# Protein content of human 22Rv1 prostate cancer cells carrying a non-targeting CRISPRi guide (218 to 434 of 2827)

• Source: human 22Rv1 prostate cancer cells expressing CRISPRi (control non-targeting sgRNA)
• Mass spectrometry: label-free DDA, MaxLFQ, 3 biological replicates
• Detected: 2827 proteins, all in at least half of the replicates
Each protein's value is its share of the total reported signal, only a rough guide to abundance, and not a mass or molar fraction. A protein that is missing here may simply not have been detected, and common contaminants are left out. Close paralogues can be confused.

| rank | gene | accession | name | amount (ppm) |
| --- | --- | --- | --- | --- |
| 218 | CLTC | Q00610 | Clathrin heavy chain 1 | 850 |
| 219 | BCCIP | Q9P287 | BRCA2 and CDKN1A-interacting protein | 850 |
| 220 | RPS16 | P62249 | Small ribosomal subunit protein uS9 | 840 |
| 221 | PPA1 | Q15181 | Inorganic pyrophosphatase | 840 |
| 222 | P4HB | P07237 | Protein disulfide-isomerase | 840 |
| 223 | RPS27 | P42677 | Small ribosomal subunit protein eS27 | 840 |
| 224 | FKBP3 | Q00688 | Peptidyl-prolyl cis-trans isomerase FKBP3 | 840 |
| 225 | ACADVL | P49748 | Very long-chain specific acyl-CoA dehydrogenase, mitochondrial | 830 |
| 226 | MDH1 | P40925 | Malate dehydrogenase, cytoplasmic | 830 |
| 227 | RPL14 | P50914 | Large ribosomal subunit protein eL14 | 830 |
| 228 | TUFM | P49411 | Elongation factor Tu, mitochondrial | 820 |
| 229 | RPS8 | P62241 | Small ribosomal subunit protein eS8 | 820 |
| 230 | CCT3 | P49368 | T-complex protein 1 subunit gamma | 820 |
| 231 | TALDO1 | P37837 | Transaldolase | 820 |
| 232 | BLVRB | P30043 | Flavin reductase (NADPH) | 820 |
| 233 | NDUFAB1 | O14561 | Acyl carrier protein, mitochondrial | 810 |
| 234 | ERH | P84090 | Enhancer of rudimentary homolog | 810 |
| 235 | RPL13 | P26373 | Large ribosomal subunit protein eL13 | 810 |
| 236 | TBCA | O75347 | Tubulin-specific chaperone A | 810 |
| 237 | C1QBP | Q07021 | Complement component 1 Q subcomponent-binding protein, mitochondrial | 810 |
| 238 | PRDX4 | Q13162 | Peroxiredoxin-4 | 800 |
| 239 | PPP1R9A | Q9ULJ8 | Neurabin-1 | 800 |
| 240 | RPLP0 | P05388 | Large ribosomal subunit protein uL10 | 800 |
| 241 | NAP1L1 | P55209 | Nucleosome assembly protein 1-like 1 | 790 |
| 242 | PAICS | P22234 | Bifunctional phosphoribosylaminoimidazole carboxylase/phosphoribosylaminoimidazole succinocarboxamide synthetase | 790 |
| 243 | SRSF7 | Q16629 | Serine/arginine-rich splicing factor 7 | 790 |
| 244 | PRDX6 | P30041 | Peroxiredoxin-6 | 790 |
| 245 | LRRC59 | Q96AG4 | Leucine-rich repeat-containing protein 59 | 790 |
| 246 | SSBP1 | Q04837 | Single-stranded DNA-binding protein, mitochondrial | 780 |
| 247 | AK2 | P54819 | Adenylate kinase 2, mitochondrial | 780 |
| 248 | SUMO2 | P61956 | Small ubiquitin-related modifier 2 | 780 |
| 249 | NASP | P49321 | Nuclear autoantigenic sperm protein | 780 |
| 250 | PRKCSH | P14314 | Glucosidase 2 subunit beta | 770 |
| 251 | STMN1 | P16949 | Stathmin | 770 |
| 252 | EIF4E | P06730 | Eukaryotic translation initiation factor 4E | 770 |
| 253 | VDAC2 | P45880 | Non-selective voltage-gated ion channel VDAC2 | 770 |
| 254 | HADHA | P40939 | Trifunctional enzyme subunit alpha, mitochondrial | 760 |
| 255 | PPP2R1A | P30153 | Serine/threonine-protein phosphatase 2A 65 kDa regulatory subunit A alpha isoform | 760 |
| 256 | LSM4 | Q9Y4Z0 | U6 snRNA-associated Sm-like protein LSm4 | 760 |
| 257 | ANP32A | P39687 | Acidic leucine-rich nuclear phosphoprotein 32 family member A | 760 |
| 258 | PSME1 | Q06323 | Proteasome activator complex subunit 1 | 750 |
| 259 | RPS14 | P62263 | Small ribosomal subunit protein uS11 | 750 |
| 260 | RPL23 | P62829 | Large ribosomal subunit protein uL14 | 740 |
| 261 | RPL23A | P62750 | Large ribosomal subunit protein uL23 | 740 |
| 262 | RPL36A | P83881 | Large ribosomal subunit protein eL42 | 740 |
| 263 | DDX21 | Q9NR30 | Nucleolar RNA helicase 2 | 740 |
| 264 | PARP1 | P09874 | Poly [ADP-ribose] polymerase 1 | 740 |
| 265 | CDK1 | P06493 | Cyclin-dependent kinase 1 | 740 |
| 266 | MAP4 | P27816 | Microtubule-associated protein 4 | 740 |
| 267 | ZNG1F | Q4V339 | Zinc-regulated GTPase metalloprotein activator 1F | 740 |
| 268 | RBBP4 | Q09028 | Histone-binding protein RBBP4 | 730 |
| 269 | VCP | P55072 | Transitional endoplasmic reticulum ATPase | 730 |
| 270 | RAB10 | P61026 | Ras-related protein Rab-10 | 720 |
| 271 | SNU13 | P55769 | NHP2-like protein 1 | 720 |
| 272 | NAXE | Q8NCW5 | NAD(P)H-hydrate epimerase | 720 |
| 273 | RPS6 | P62753 | Small ribosomal subunit protein eS6 | 710 |
| 274 | TMPO | P42166 | Lamina-associated polypeptide 2, isoform alpha | 710 |
| 275 | RPL9 | P32969 | Large ribosomal subunit protein uL6 | 710 |
| 276 | ILF3 | Q12906 | Interleukin enhancer-binding factor 3 | 710 |
| 277 | PSMA7 | O14818 | Proteasome subunit alpha type-7 | 710 |
| 278 | FKBP5 | Q13451 | Peptidyl-prolyl cis-trans isomerase FKBP5 | 710 |
| 279 | TCP1 | P17987 | T-complex protein 1 subunit alpha | 710 |
| 280 | COG4 | Q9H9E3 | Conserved oligomeric Golgi complex subunit 4 | 700 |
| 281 | PGD | P52209 | 6-phosphogluconate dehydrogenase, decarboxylating | 700 |
| 282 | RACK1 | P63244 | Small ribosomal subunit protein RACK1 | 700 |
| 283 | DBI | P07108 | Acyl-CoA-binding protein | 700 |
| 284 | CCT6A | P40227 | T-complex protein 1 subunit zeta | 700 |
| 285 | RPS28 | P62857 | Small ribosomal subunit protein eS28 | 700 |
| 286 | CAPZA1 | P52907 | F-actin-capping protein subunit alpha-1 | 700 |
| 287 | ILF2 | Q12905 | Interleukin enhancer-binding factor 2 | 690 |
| 288 | DNAJA1 | P31689 | DnaJ homolog subfamily A member 1 | 690 |
| 289 | DLD | P09622 | Dihydrolipoyl dehydrogenase, mitochondrial | 690 |
| 290 | DDX39B | Q13838 | Spliceosome RNA helicase DDX39B | 680 |
| 291 | BTF3 | P20290 | Transcription factor BTF3 | 670 |
| 292 | ACO2 | Q99798 | Aconitate hydratase, mitochondrial | 670 |
| 293 | PGRMC1 | O00264 | Membrane-associated progesterone receptor component 1 | 670 |
| 294 | UQCRC1 | P31930 | Cytochrome b-c1 complex subunit 1, mitochondrial | 670 |
| 295 | DDT | P30046 | D-dopachrome decarboxylase | 670 |
| 296 | EHMT2 | Q96KQ7 | Histone-lysine N-methyltransferase EHMT2 | 660 |
| 297 | CTNND1 | O60716 | Catenin delta-1 | 660 |
| 298 | COX5B | P10606 | Cytochrome c oxidase subunit 5B, mitochondrial | 660 |
| 299 | RANBP1 | P43487 | Ran-specific GTPase-activating protein | 660 |
| 300 | ATP5IF1 | Q9UII2 | ATPase inhibitor, mitochondrial | 650 |
| 301 | FH | P07954 | Fumarate hydratase, mitochondrial | 650 |
| 302 | CCT2 | P78371 | T-complex protein 1 subunit beta | 640 |
| 303 | PAFAH1B3 | Q15102 | Platelet-activating factor acetylhydrolase IB subunit alpha1 | 640 |
| 304 | PRDX5 | P30044 | Peroxiredoxin-5, mitochondrial | 640 |
| 305 | KHDRBS1 | Q07666 | KH domain-containing, RNA-binding, signal transduction-associated protein 1 | 640 |
| 306 | DDX3X | O00571 | ATP-dependent RNA helicase DDX3X | 640 |
| 307 | APRT | P07741 | Adenine phosphoribosyltransferase | 640 |
| 308 | SLC27A3 | Q5K4L6 | Long-chain fatty acid transport protein 3 | 630 |
| 309 | HADHB | P55084 | Trifunctional enzyme subunit beta, mitochondrial | 630 |
| 310 | UBE2N | P61088 | Ubiquitin-conjugating enzyme E2 N | 630 |
| 311 | ETFB | P38117 | Electron transfer flavoprotein subunit beta | 620 |
| 312 | ATP5PD | O75947 | ATP synthase peripheral stalk subunit d, mitochondrial | 620 |
| 313 | PDIA6 | Q15084 | Protein disulfide-isomerase A6 | 620 |
| 314 | ERP29 | P30040 | Endoplasmic reticulum resident protein 29 | 620 |
| 315 | EPRS1 | P07814 | Bifunctional glutamate/proline--tRNA ligase | 620 |
| 316 | TMEM205 | Q6UW68 | Transmembrane protein 205 | 610 |
| 317 | YWHAE | P62258 | 14-3-3 protein epsilon | 600 |
| 318 | ATP5PO | P48047 | ATP synthase peripheral stalk subunit OSCP, mitochondrial | 600 |
| 319 | GOT1 | P17174 | Aspartate aminotransferase, cytoplasmic | 590 |
| 320 | RFC4 | P35249 | Replication factor C subunit 4 | 590 |
| 321 | MAGEA4 | P43358 | Melanoma-associated antigen 4 | 590 |
| 322 | SUCLG1 | P53597 | Succinate--CoA ligase [ADP/GDP-forming] subunit alpha, mitochondrial | 590 |
| 323 | GEMIN4 | P57678 | Gem-associated protein 4 | 590 |
| 324 | CCAR2 | Q8N163 | Cell cycle and apoptosis regulator protein 2 | 590 |
| 325 | HYOU1 | Q9Y4L1 | Hypoxia up-regulated protein 1 | 580 |
| 326 | SFN | P31947 | 14-3-3 protein sigma | 580 |
| 327 | S100A13 | Q99584 | Protein S100-A13 | 580 |
| 328 | CAT | P04040 | Catalase | 570 |
| 329 | CLTA | P09496 | Clathrin light chain A | 570 |
| 330 | PRDX3 | P30048 | Thioredoxin-dependent peroxide reductase, mitochondrial | 560 |
| 331 | H1-0 | P07305 | Histone H1.0 | 560 |
| 332 | NIPSNAP1 | Q9BPW8 | Protein NipSnap homolog 1 | 560 |
| 333 | YWHAB | P31946 | 14-3-3 protein beta/alpha | 560 |
| 334 | PRKDC | P78527 | DNA-dependent protein kinase catalytic subunit | 560 |
| 335 | FARSB | Q9NSD9 | Phenylalanine--tRNA ligase beta subunit | 560 |
| 336 | VPS29 | Q9UBQ0 | Vacuolar protein sorting-associated protein 29 | 560 |
| 337 | IMPDH2 | P12268 | Inosine-5'-monophosphate dehydrogenase 2 | 560 |
| 338 | RPA3 | P35244 | Replication protein A 14 kDa subunit | 560 |
| 339 | CYC1 | P08574 | Cytochrome c1, heme protein, mitochondrial | 560 |
| 340 | DCXR | Q7Z4W1 | L-xylulose reductase | 550 |
| 341 | HINT1 | P49773 | Adenosine 5'-monophosphoramidase HINT1 | 550 |
| 342 | UBE2K | P61086 | Ubiquitin-conjugating enzyme E2 K | 550 |
| 343 | ANP32E | Q9BTT0 | Acidic leucine-rich nuclear phosphoprotein 32 family member E | 550 |
| 344 | STIP1 | P31948 | Stress-induced-phosphoprotein 1 | 550 |
| 345 | DPYSL2 | Q16555 | Dihydropyrimidinase-related protein 2 | 540 |
| 346 | PDIA4 | P13667 | Protein disulfide-isomerase A4 | 540 |
| 347 | ATP6V1A | P38606 | V-type proton ATPase catalytic subunit A | 540 |
| 348 | SDHB | P21912 | Succinate dehydrogenase [ubiquinone] iron-sulfur subunit, mitochondrial | 540 |
| 349 | FDPS | P14324 | Farnesyl pyrophosphate synthase | 540 |
| 350 | BANF1 | O75531 | Barrier-to-autointegration factor | 540 |
| 351 | PPA2 | Q9H2U2 | Inorganic pyrophosphatase 2, mitochondrial | 540 |
| 352 | RPS15 | P62841 | Small ribosomal subunit protein uS19 | 540 |
| 353 | EEF1A2 | Q05639 | Elongation factor 1-alpha 2 | 530 |
| 354 | PLS1 | Q14651 | Plastin-1 | 530 |
| 355 | ARHGDIA | P52565 | Rho GDP-dissociation inhibitor 1 | 530 |
| 356 | ATP1A1 | P05023 | Sodium/potassium-transporting ATPase subunit alpha-1 | 530 |
| 357 | UQCRFS1 | P47985 | Cytochrome b-c1 complex subunit Rieske, mitochondrial | 530 |
| 358 | LMNB1 | P20700 | Lamin-B1 | 530 |
| 359 | RPL7 | P18124 | Large ribosomal subunit protein uL30 | 530 |
| 360 | RPL36 | Q9Y3U8 | Large ribosomal subunit protein eL36 | 530 |
| 361 | FLNB | O75369 | Filamin-B | 520 |
| 362 | CAPZA2 | P47755 | F-actin-capping protein subunit alpha-2 | 520 |
| 363 | PHB2 | Q99623 | Prohibitin-2 | 520 |
| 364 | RAB1B | Q9H0U4 | Ras-related protein Rab-1B | 520 |
| 365 | C1QL4 | Q86Z23 | Complement C1q-like protein 4 | 520 |
| 366 | CBR1 | P16152 | Carbonyl reductase [NADPH] 1 | 520 |
| 367 | CBX3 | Q13185 | Chromobox protein homolog 3 | 520 |
| 368 | ATP5MF | P56134 | ATP synthase F(0) complex subunit f, mitochondrial | 520 |
| 369 | TNPO3 | Q9Y5L0 | Transportin-3 | 520 |
| 370 | UBE2V2 | Q15819 | Ubiquitin-conjugating enzyme E2 variant 2 | 510 |
| 371 | ACLY | P53396 | ATP-citrate synthase | 510 |
| 372 | CDC42 | P60953 | Cell division control protein 42 homolog | 510 |
| 373 | ATP5PB | P24539 | ATP synthase peripheral stalk subunit b, mitochondrial | 510 |
| 374 | SDHA | P31040 | Succinate dehydrogenase [ubiquinone] flavoprotein subunit, mitochondrial | 510 |
| 375 | RPS24 | P62847 | Small ribosomal subunit protein eS24 | 510 |
| 376 | NONO | Q15233 | Non-POU domain-containing octamer-binding protein | 510 |
| 377 | ESYT1 | Q9BSJ8 | Extended synaptotagmin-1 | 500 |
| 378 | GBE1 | Q04446 | 1,4-alpha-glucan-branching enzyme | 500 |
| 379 | ACAT1 | P24752 | Acetyl-CoA acetyltransferase, mitochondrial | 500 |
| 380 | DDOST | P39656 | Dolichyl-diphosphooligosaccharide--protein glycosyltransferase 48 kDa subunit | 500 |
| 381 | FAM162A | Q96A26 | Protein FAM162A | 490 |
| 382 | ABRACL | Q9P1F3 | Costars family protein ABRACL | 490 |
| 383 | ST13 | P50502 | Hsc70-interacting protein | 490 |
| 384 | GET3 | O43681 | ATPase GET3 | 490 |
| 385 | FUBP1 | Q96AE4 | Far upstream element-binding protein 1 | 490 |
| 386 | PRPS2 | P11908 | Ribose-phosphate pyrophosphokinase 2 | 490 |
| 387 | SELENBP1 | Q13228 | Methanethiol oxidase | 480 |
| 388 | RTN3 | O95197 | Reticulon-3 | 480 |
| 389 | EIF3A | Q14152 | Eukaryotic translation initiation factor 3 subunit A | 480 |
| 390 | RPS7 | P62081 | Small ribosomal subunit protein eS7 | 480 |
| 391 | EIF4B | P23588 | Eukaryotic translation initiation factor 4B | 470 |
| 392 | GFPT1 | Q06210 | Glutamine--fructose-6-phosphate aminotransferase [isomerizing] 1 | 470 |
| 393 | PHB1 | P35232 | Prohibitin 1 | 470 |
| 394 | VARS1 | P26640 | Valine--tRNA ligase | 470 |
| 395 | ARPC5 | O15511 | Actin-related protein 2/3 complex subunit 5 | 470 |
| 396 | PHGDH | O43175 | D-3-phosphoglycerate dehydrogenase | 470 |
| 397 | PSMA6 | P60900 | Proteasome subunit alpha type-6 | 470 |
| 398 | SSR1 | P43307 | Translocon-associated protein subunit alpha | 470 |
| 399 | RPS5 | P46782 | Small ribosomal subunit protein uS7 | 470 |
| 400 | HDGFL2 | Q7Z4V5 | Hepatoma-derived growth factor-related protein 2 | 470 |
| 401 | ATIC | P31939 | Bifunctional purine biosynthesis protein ATIC | 470 |
| 402 | CSNK2B | P67870 | Casein kinase II subunit beta | 470 |
| 403 | PFDN1 | O60925 | Prefoldin subunit 1 | 470 |
| 404 | SCP2 | P22307 | Sterol carrier protein 2 | 460 |
| 405 | PSMD2 | Q13200 | 26S proteasome non-ATPase regulatory subunit 2 | 460 |
| 406 | YBX1 | P67809 | Y-box-binding protein 1 | 460 |
| 407 | STRAP | Q9Y3F4 | Serine-threonine kinase receptor-associated protein | 460 |
| 408 | PSMD6 | Q15008 | 26S proteasome non-ATPase regulatory subunit 6 | 460 |
| 409 | RPN1 | P04843 | Dolichyl-diphosphooligosaccharide--protein glycosyltransferase subunit 1 | 450 |
| 410 | MANF | P55145 | Mesencephalic astrocyte-derived neurotrophic factor | 450 |
| 411 | HNRNPF | P52597 | Heterogeneous nuclear ribonucleoprotein F | 450 |
| 412 | MYO6 | Q9UM54 | Unconventional myosin-VI | 450 |
| 413 | UBE2M | P61081 | NEDD8-conjugating enzyme Ubc12 | 450 |
| 414 | ALDOC | P09972 | Fructose-bisphosphate aldolase C | 450 |
| 415 | SARNP | P82979 | SAP domain-containing ribonucleoprotein | 450 |
| 416 | NEDD8 | Q15843 | Ubiquitin-like protein NEDD8 | 450 |
| 417 | GOT2 | P00505 | Aspartate aminotransferase, mitochondrial | 450 |
| 418 | MTHFD1 | P11586 | C-1-tetrahydrofolate synthase, cytoplasmic | 440 |
| 419 | KHSRP | Q92945 | Far upstream element-binding protein 2 | 440 |
| 420 | ARPC3 | O15145 | Actin-related protein 2/3 complex subunit 3 | 440 |
| 421 | ELAVL1 | Q15717 | ELAV-like protein 1 | 440 |
| 422 | FABP5 | Q01469 | Fatty acid-binding protein 5 | 440 |
| 423 | PGLS | O95336 | 6-phosphogluconolactonase | 440 |
| 424 | FKBP4 | Q02790 | Peptidyl-prolyl cis-trans isomerase FKBP4 | 440 |
| 425 | RHOA | P61586 | Transforming protein RhoA | 440 |
| 426 | DECR1 | Q16698 | 2,4-dienoyl-CoA reductase [(3E)-enoyl-CoA-producing], mitochondrial | 440 |
| 427 | LTA4H | P09960 | Leukotriene A-4 hydrolase | 430 |
| 428 | RAC1 | P63000 | Ras-related C3 botulinum toxin substrate 1 | 430 |
| 429 | AHNAK | Q09666 | Neuroblast differentiation-associated protein AHNAK | 430 |
| 430 | TARDBP | Q13148 | TAR DNA-binding protein 43 | 430 |
| 431 | UQCRQ | O14949 | Cytochrome b-c1 complex subunit 8 | 430 |
| 432 | ANP32B | Q92688 | Acidic leucine-rich nuclear phosphoprotein 32 family member B | 430 |
| 433 | SAP18 | O00422 | Histone deacetylase complex subunit SAP18 | 430 |
| 434 | HPRT1 | P00492 | Hypoxanthine-guanine phosphoribosyltransferase | 430 |